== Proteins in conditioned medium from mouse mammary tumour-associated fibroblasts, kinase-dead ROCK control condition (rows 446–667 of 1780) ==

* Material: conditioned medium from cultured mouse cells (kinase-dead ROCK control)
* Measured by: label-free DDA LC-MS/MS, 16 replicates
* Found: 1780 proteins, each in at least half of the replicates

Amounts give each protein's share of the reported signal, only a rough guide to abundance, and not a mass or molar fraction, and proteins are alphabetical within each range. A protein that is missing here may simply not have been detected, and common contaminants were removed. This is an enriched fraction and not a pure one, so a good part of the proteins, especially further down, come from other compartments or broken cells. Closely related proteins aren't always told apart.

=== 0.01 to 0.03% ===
* Aars1, Alanine--tRNA ligase, cytoplasmic
* Abce1, ATP-binding cassette sub-family E member 1
* Acot7, Cytosolic acyl coenzyme A thioester hydrolase
* Adamts4, A disintegrin and metalloproteinase with thrombospondin motifs 4
* Aimp1, Aminoacyl tRNA synthase complex-interacting multifunctional protein 1
* Ak2, Adenylate kinase 2, mitochondrial
* Akap12, A-kinase anchor protein 12
* Alyref/Alyref2, THO complex subunit 4
* Angptl4, Angiopoietin-related protein 4
* Ap2b1, AP-2 complex subunit beta
* Arcn1, Coatomer subunit delta
* Arf1/Arf3/Arf2, ADP-ribosylation factor 1
* Arg1, Arginase-1
* Arpc5, Actin-related protein 2/3 complex subunit 5
* Asns, Asparagine synthetase [glutamine-hydrolyzing]
* Atox1, Copper transport protein ATOX1
* Atp5f1b, ATP synthase F(1) complex catalytic subunit beta, mitochondrial
* Atp6ap1, V-type proton ATPase subunit S1
* Atp6v1b2, V-type proton ATPase subunit B, brain isoform
* Axl, Tyrosine-protein kinase receptor UFO
* Banf1, Barrier-to-autointegration factor
* Cacybp, Calcyclin-binding protein
* Cant1, Soluble calcium-activated nucleotidase 1
* Caprin1, Caprin-1
* Capza2, F-actin-capping protein subunit alpha-2
* Cars1, Cysteine--tRNA ligase, cytoplasmic
* Cast, Calpastatin
* Ccn1, CCN family member 1
* Cdh2, Cadherin-2
* Cdh6, Cadherin-6
* Chst11, Carbohydrate sulfotransferase 11
* Ckb, Creatine kinase B-type
* Clic4, Chloride intracellular channel protein 4
* Clta, Clathrin light chain A
* Col11a1, Collagen alpha-1(XI) chain
* Copb1, Coatomer subunit beta
* Copb2, Coatomer subunit beta'
* Copg1, Coatomer subunit gamma-1
* Coro1b, Coronin-1B
* Crabp1, Cellular retinoic acid-binding protein 1
* Crk, Adapter molecule crk
* Crlf1, Cytokine receptor-like factor 1
* Cse1l, Exportin-2
* Cthrc1, Collagen triple helix repeat-containing protein 1
* Ctla2a, Protein CTLA-2-alpha
* Ctnnb1, Catenin beta-1
* Ctnnd1, Catenin delta-1
* Ctps1, CTP synthase 1
* Ctsc, Dipeptidyl peptidase 1
* Ctsk, Cathepsin K
* Ctsz, Cathepsin Z
* Dctn2, Dynactin subunit 2
* Ddb1, DNA damage-binding protein 1
* Ddx3x/D1Pas1, ATP-dependent RNA helicase DDX3X
* Dnajc3, DnaJ homolog subfamily C member 3
* Dnpep, Aspartyl aminopeptidase
* Eif2a, Eukaryotic translation initiation factor 2A
* Eif3g, Eukaryotic translation initiation factor 3 subunit G
* Eif3h, Eukaryotic translation initiation factor 3 subunit H
* Eif3i, Eukaryotic translation initiation factor 3 subunit I
* Eif3l, Eukaryotic translation initiation factor 3 subunit L
* Eif4b, Eukaryotic translation initiation factor 4B
* Eif4h, Eukaryotic translation initiation factor 4H
* Eif5, Eukaryotic translation initiation factor 5
* Eif5b, Eukaryotic translation initiation factor 5B
* Eif6, Eukaryotic translation initiation factor 6
* Elavl1, ELAV-like protein 1
* Elob, Elongin-B
* Emilin1, EMILIN-1
* Erh, Enhancer of rudimentary homolog
* Erp44, Endoplasmic reticulum resident protein 44
* Etf1, Eukaryotic peptide chain release factor subunit 1
* Ext1, Exostosin-1
* Farp1, FERM, ARHGEF and pleckstrin domain-containing protein 1
* Fat1, FAT atypical cadherin 1
* Fau, Small ribosomal subunit protein eS30
* Fgf21, Fibroblast growth factor 21
* Fkbp4, Peptidyl-prolyl cis-trans isomerase FKBP4
* G6pdx, Glucose-6-phosphate 1-dehydrogenase X
* Gdi1, Rab GDP dissociation inhibitor alpha
* Glb1, Beta-galactosidase
* Glo1, Lactoylglutathione lyase
* Glrx3, Glutaredoxin-3
* Gnas, Guanine nucleotide-binding protein G(s) subunit alpha isoforms short
* Gnb2/Gnb4, Guanine nucleotide-binding protein G(I)/G(S)/G(T) subunit beta-2
* Got2, Aspartate aminotransferase, mitochondrial
* Gpc4, Glypican-4
* Grn, Granulins
* Gspt1, Eukaryotic peptide chain release factor GTP-binding subunit ERF3A
* H1-3, Histone H1.3
* H1-5, Histone H1.5
* H2ac20/Hist2h2aa1, Histone H2A type 2-C
* Hars1, Histidine--tRNA ligase, cytoplasmic
* Hdgf, Hepatoma-derived growth factor
* Hexb, Beta-hexosaminidase subunit beta
* Hnrnpc, Heterogeneous nuclear ribonucleoproteins C1/C2
* Hnrnpl, Heterogeneous nuclear ribonucleoprotein L
* Hspa1a/Hspa1b, Heat shock 70 kDa protein 1A
* Hspa9, Stress-70 protein, mitochondrial
* Hspe1, 10 kDa heat shock protein, mitochondrial
* Iars1, Isoleucine--tRNA ligase, cytoplasmic
* Igfbp5, Insulin-like growth factor-binding protein 5
* Igfbp6, Insulin-like growth factor-binding protein 6
* Igsf8, Immunoglobulin superfamily member 8
* Impdh2, Inosine-5'-monophosphate dehydrogenase 2
* Ipo7, Importin-7
* Itga2, Integrin alpha-2
* Jag1, Protein jagged-1
* Jpt1, Jupiter microtubule associated homolog 1
* Jup, Junction plakoglobin
* Kars1, Lysine--tRNA ligase
* Kif5b, Kinesin-1 heavy chain
* Lama1, Laminin subunit alpha-1
* Larp4, La-related protein 4
* Ldlr, Low-density lipoprotein receptor
* Lgals3bp, Galectin-3-binding protein
* Lmnb1, Lamin-B1
* Lpp, Lipoma-preferred partner homolog
* Lrp1, Prolow-density lipoprotein receptor-related protein 1
* Lrrc47, Leucine-rich repeat-containing protein 47
* Lta4h, Leukotriene A-4 hydrolase
* Lyz2/Lyz1, Lysozyme C-2
* Manf, Mesencephalic astrocyte-derived neurotrophic factor
* Map2k1, Dual specificity mitogen-activated protein kinase kinase 1
* Mapk1, Mitogen-activated protein kinase 1
* Me1, NADP-dependent malic enzyme
* Metap2, Methionine aminopeptidase 2
* Mmp13, Collagenase 3
* Mrc2, C-type mannose receptor 2
* Mvp, Major vault protein
* Mydgf, Myeloid-derived growth factor
* Myl1, Myosin light chain 1/3, skeletal muscle isoform
* Nedd8, Ubiquitin-like protein NEDD8
* Nherf1, Na(+)/H(+) exchange regulatory cofactor NHE-RF1
* Nono, Non-POU domain-containing octamer-binding protein
* Npc2, NPC intracellular cholesterol transporter 2
* Nt5c, 5'(3')-deoxyribonucleotidase, cytosolic type
* Nucb2, Nucleobindin-2
* Nudc, Nuclear migration protein nudC
* Olfml3, Olfactomedin-like protein 3
* Otub1, Ubiquitin thioesterase OTUB1
* Pafah1b1, Platelet-activating factor acetylhydrolase IB subunit beta
* Park7, Parkinson disease protein 7 homolog
* Pdcd5, Programmed cell death protein 5
* Pgls, 6-phosphogluconolactonase
* Pgm1, Phosphoglucomutase-1
* Phgdh, D-3-phosphoglycerate dehydrogenase
* Plau, Urokinase-type plasminogen activator
* Pnp, Purine nucleoside phosphorylase
* Ppic, Peptidyl-prolyl cis-trans isomerase C
* Ppid, Peptidyl-prolyl cis-trans isomerase D
* Ppp1ca, Serine/threonine-protein phosphatase PP1-alpha catalytic subunit
* Ppp2r2a, Serine/threonine-protein phosphatase 2A 55 kDa regulatory subunit B alpha isoform
* Prep, Prolyl endopeptidase
* Prkcsh, Glucosidase 2 subunit beta
* Psat1, Phosphoserine aminotransferase
* Psma4, Proteasome subunit alpha type-4
* Psmb2, Proteasome subunit beta type-2
* Psmb5, Proteasome subunit beta type-5
* Psmc1, 26S proteasome regulatory subunit 4
* Psmc2, 26S proteasome regulatory subunit 7
* Psmc3, 26S proteasome regulatory subunit 6A
* Psmc4, 26S proteasome regulatory subunit 6B
* Psmc5, 26S proteasome regulatory subunit 8
* Psmc6, 26S proteasome regulatory subunit 10B
* Psmd11, 26S proteasome non-ATPase regulatory subunit 11
* Psmd3, 26S proteasome non-ATPase regulatory subunit 3
* Psmd7, 26S proteasome non-ATPase regulatory subunit 7
* Psme2, Proteasome activator complex subunit 2
* Ptprk, Receptor-type tyrosine-protein phosphatase kappa
* Qars1, Glutamine--tRNA ligase
* Rab7a, Ras-related protein Rab-7a
* Rac1/Rac2, Ras-related C3 botulinum toxin substrate 1
* Rangap1, Ran GTPase-activating protein 1
* Rbbp4, Histone-binding protein RBBP4
* Rbmxl1/Rbmx, RNA binding motif protein, X-linked-like-1
* Rcn1, Reticulocalbin-1
* Rdx, Radixin
* Rnase4, Ribonuclease 4
* Rnh1, Ribonuclease inhibitor
* Rpl11, Large ribosomal subunit protein uL5
* Rpl15, Large ribosomal subunit protein eL15
* Rpl18a, Large ribosomal subunit protein eL20
* Rpl19, Large ribosomal subunit protein eL19
* Rpl22, Large ribosomal subunit protein eL22
* Rpl31, Large ribosomal subunit protein eL31
* Rpl35a, Large ribosomal subunit protein eL33
* Rpl38, Large ribosomal subunit protein eL38
* Rpl9, Large ribosomal subunit protein uL6
* Rps23, Small ribosomal subunit protein uS12
* Rrbp1, Ribosome-binding protein 1
* Rtn4, Reticulon-4
* Sdc4, Syndecan-4
* Sdf4, 45 kDa calcium-binding protein
* Serbp1, SERPINE1 mRNA-binding protein 1
* Serpinb2, Plasminogen activator inhibitor 2, macrophage
* Serpinb5, Serpin B5
* Sh3bgrl, Adapter Sh3bgrl
* Sh3bgrl3, SH3 domain-binding glutamic acid-rich-like protein 3
* Slc3a2, Amino acid transporter heavy chain SLC3A2
* Srm, Spermidine synthase
* Srpx2, Sushi repeat-containing protein SRPX2
* Srsf3, Serine/arginine-rich splicing factor 3
* Tars1, Threonine--tRNA ligase 1, cytoplasmic
* Tes, Testin
* Thop1, Thimet oligopeptidase
* Tpp2, Tripeptidyl-peptidase 2
* Tubb6, Tubulin beta-6 chain
* Twf1, Twinfilin-1
* Txn, Thioredoxin
* Txndc5, Thioredoxin domain-containing protein 5
* Txnl1, Thioredoxin-like protein 1
* Ube2v2, Ubiquitin-conjugating enzyme E2 variant 2
* Ufm1, Ubiquitin-fold modifier 1
* Usp14, Ubiquitin carboxyl-terminal hydrolase 14
* Usp5, Ubiquitin carboxyl-terminal hydrolase 5
* Vars1, Valine--tRNA ligase
* Vasn, Vasorin
* Vasp, Vasodilator-stimulated phosphoprotein
* Vcan, Versican core protein
* Xpnpep1, Xaa-Pro aminopeptidase 1
* Yars1, Tyrosine--tRNA ligase, cytoplasmic